# cwf10 – Pre-mRNA-splicing factor cwf10 in Schizosaccharomyces pombe

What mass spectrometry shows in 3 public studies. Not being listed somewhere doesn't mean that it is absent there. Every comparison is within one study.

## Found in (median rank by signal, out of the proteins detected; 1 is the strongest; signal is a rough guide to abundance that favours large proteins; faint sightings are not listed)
- cultured cells | rank 660 of 3000 (2 studies, 280 to 1000)

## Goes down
- thiamine (3 h, slp1 repression) vs no thiamine (3 h) [fission yeast p41-nmt1:slp1 cells grown in EMM]: 1.6x (n=4)

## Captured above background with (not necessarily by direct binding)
- Hap2-GFP pull-down vs untagged control [anti-GFP pull-downs from fission yeast cells]: 6.8x (n=3)